Cavin1, Caveolae-associated protein 1, Rattus norvegicus [P85125]

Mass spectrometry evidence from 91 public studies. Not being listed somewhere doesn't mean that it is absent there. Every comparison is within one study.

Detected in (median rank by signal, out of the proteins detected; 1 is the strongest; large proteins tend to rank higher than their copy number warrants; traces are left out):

• lung | no. 44 of 5100 (3 studies, 23 to 44)
• bone marrow mesenchymal stromal cells | no. 74 of 7300 (1 study)
• colon | no. 100 of 1800 (1 study)
• heart ventricle | no. 140 of 2100 (1 study)
• cardiomyocyte-neuron co-culture | no. 160 of 2500 (1 study)
• heart left ventricle | no. 200 of 3300 (5 studies, 150 to 320)
• heart | no. 180 of 2100 (13 studies, middle half 150 to 210)
• atrial cardiomyocytes | no. 260 of 4400 (1 study)
• skeletal muscle | no. 210 of 2600 (2 studies, 210 to 220)
• cardiomyocytes | no. 270 of 3500 (4 studies, 180 to 370)
• astrocytes | no. 220 of 2200 (2 studies, 110 to 330)
• C6 cells | no. 170 of 1100 (2 studies, 160 to 180)
• muscle | no. 200 of 1400 (1 study)
• prostate | no. 350 of 3900 (1 study)
• right ventricle | no. 180 of 1000 (1 study)
• glomerulus | no. 510 of 6200 (1 study)
• tendon | no. 96 of 220 (1 study)
• cardiac fibroblasts | no. 380 of 2800 (1 study)
• plantaris muscle | no. 250 of 1100 (1 study)
• spleen | no. 400 of 2600 (1 study)
• periodontal ligament | no. 200 of 600 (1 study)
• submandibular gland | no. 620 of 4700 (1 study)
• trigeminal ganglion | no. 650 of 4800 (1 study)
• ependymal cells | no. 320 of 1100 (1 study)
• biotube graft | no. 410 of 1600 (1 study)
• gastrocnemius muscle | no. 220 of 400 (1 study)
• visual cortex | no. 530 of 1900 (1 study)
• cochlea | no. 590 of 2000 (1 study)
• kidney tubules | no. 1000 of 5900 (1 study)
• tibialis anterior muscle | no. 340 of 640 (1 study)
• skin | no. 400 of 780 (1 study)
• testis | no. 790 of 3000 (4 studies, 600 to 940)
• blood | no. 540 of 1400 (1 study)
• lateral septum | no. 920 of 3800 (1 study)
• thymus | no. 940 of 3800 (1 study)
• ovary | no. 840 of 2400 (1 study)
• primitive heart tube | no. 1600 of 7100 (1 study)
• kidney | no. 1200 of 4000 (6 studies, 1100 to 1400)
• neurointermediate lobe of pituitary | no. 1700 of 7400 (2 studies, 890 to 2500)
• frontal cortex | no. 1600 of 5800 (2 studies, 870 to 2300)
• spinal cord | no. 1700 of 5500 (4 studies, 1300 to 3300)
• hippocampus | no. 1600 of 4800 (7 studies, 1300 to 3200)
• medial amygdala | no. 1700 of 4500 (1 study)
• cerebral cortex | no. 1600 of 3900 (1 study)
• nucleus accumbens | no. 2300 of 5900 (2 studies, 2000 to 2500)
• neocortex | no. 1700 of 3300 (1 study)
• brain | no. 1700 of 3200 (6 studies, 1400 to 2200)
• cerebellum molecular layer | no. 2200 of 5100 (1 study)
• liver | no. 2000 of 3500 (7 studies, 1400 to 2700)
• cerebellar white matter | no. 2600 of 4900 (1 study)
• medial prefrontal cortex | no. 2500 of 4500 (1 study)
• heart primordium | no. 4300 of 7200 (1 study)

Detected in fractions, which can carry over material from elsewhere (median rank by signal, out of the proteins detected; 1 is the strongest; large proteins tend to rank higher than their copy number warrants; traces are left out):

• precision-cut lung slices, culture medium | no. 43 of 220 (1 study)
• right ventricle, mitochondria | no. 160 of 2500 (1 study)
• heart, mitochondria | no. 130 of 790 (1 study)
• cardiomyocytes, membranes and myofilaments | no. 220 of 1500 (1 study)

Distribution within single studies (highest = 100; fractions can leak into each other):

• lung 100, heart 71, skeletal muscle 37, spleen 11, down to liver 1
• lung 100, skeletal muscle 34, testis 6, kidney 5
• microvascular fragment spheroids 100, tumor cell spheroids 20, angiotumoroids 13

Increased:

• NHE6 knockout vs wild type, in hippocampus of 8.5-month-old male rats: 1.3-fold (n=7)
• 7-day myotubes vs undifferentiated myoblasts, in membrane-enriched fraction of rat L6 myoblast cell line differentiated into myotubes: 1.8-fold (n=3)

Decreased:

• angiotumoroid (tumor cells plus microvascular fragments) vs tumor cell spheroid, in angiotumoroids of primary rat breast tumor cells co-cultured with adipose-derived microvascular fragments in low-attachment culture vs spheroids of primary rat breast tumor cells grown in low-attachment culture: 1.5-fold (n=4)
• angiotumoroid (tumor cells plus microvascular fragments) vs microvascular fragment spheroid, in angiotumoroids of primary rat breast tumor cells co-cultured with adipose-derived microvascular fragments in low-attachment culture vs spheroids of rat adipose-derived microvascular fragments grown in low-attachment culture: 7.4-fold (n=4)
• TNBS-induced ulcerative colitis vs untreated control, in colon tissue of rats: 1.8-fold (n=3)
• 3D spheroid culture vs 2D monolayer culture, in primary cells from DMBA-induced mammary tumours of female Wistar rats, expanded in culture: 2.2-fold (n=5)
• Torin1 vs untreated, Tex264 knockout, in rat RCS chondrosarcoma cells: 1.8-fold (n=4)

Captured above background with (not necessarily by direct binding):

• PDE3A1-mCherry pull-down vs mCherry alone, in RFP-Trap pull-downs from neonatal rat ventricular myocytes: 2.4-fold (n=3)

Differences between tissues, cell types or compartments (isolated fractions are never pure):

• defect callus with scaffold vs contralateral bone, non-diabetic rats, 21 days, in femoral bone tissue of rats: 1.5-fold higher (n=4)
• defect callus with scaffold vs contralateral bone, diabetic rats, 21 days, in femoral bone tissue of rats: 1.9-fold higher (n=4)
• kidney vs lung, in Rattus norvegicus: 26-fold lower (n=8, technical repeats)
• tubules vs glomeruli, after ex vivo perifusion, in Rattus norvegicus: 2.4-fold lower (n=3)
• liver vs brain, in Rattus norvegicus: 2.1-fold lower (n=8, technical repeats)
• lung vs kidney, in Rattus norvegicus: 21-fold higher (n=4)
• skeletal muscle vs liver, both fresh frozen, in Rattus norvegicus: 64-fold higher (n=4)
• leg muscle vs kidney, in Rattus norvegicus: 8.1-fold higher (n=4)
• testis vs liver, both fresh frozen, in Rattus norvegicus: 12-fold higher (n=4)

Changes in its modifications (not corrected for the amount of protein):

• S120 phosphorylation (P85125): TPA vs untreated, in differentiated rat L6 myotubes: 5.5-fold higher (n=3)
• S120 phosphorylation (P85125): hyperosmotic stress vs untreated, in differentiated rat L6 myotubes: 2.8-fold higher (n=3)
• S169 phosphorylation (P85125): DNP vs untreated, in differentiated rat L6 myotubes: 2-fold higher (n=4)
• S169 phosphorylation (P85125): TPA vs untreated, in differentiated rat L6 myotubes: 3-fold higher (n=3)
• S169 phosphorylation (P85125): hyperosmotic stress vs untreated, in differentiated rat L6 myotubes: 3-fold higher (n=3)
• S173 and/or S177 phosphorylation (P85125): hyperosmotic stress vs untreated, in differentiated rat L6 myotubes: 2-fold lower (n=3)
• S204 and/or S205 phosphorylation (P85125): hyperosmotic stress vs untreated, in differentiated rat L6 myotubes: 1.9-fold lower (n=3)
• S302 phosphorylation (P85125): TPA vs untreated, in differentiated rat L6 myotubes: 11-fold higher (n=3)
• S302 phosphorylation (P85125): hyperosmotic stress vs untreated, in differentiated rat L6 myotubes: 3.9-fold higher (n=3)
• S381 phosphorylation (P85125): hyperosmotic stress vs untreated, in differentiated rat L6 myotubes: 1.6-fold lower (n=3)
• T304 phosphorylation (P85125): TPA vs untreated, in differentiated rat L6 myotubes: 15-fold higher (n=3)
• T304 phosphorylation (P85125): hyperosmotic stress vs untreated, in differentiated rat L6 myotubes: 2.2-fold higher (n=3)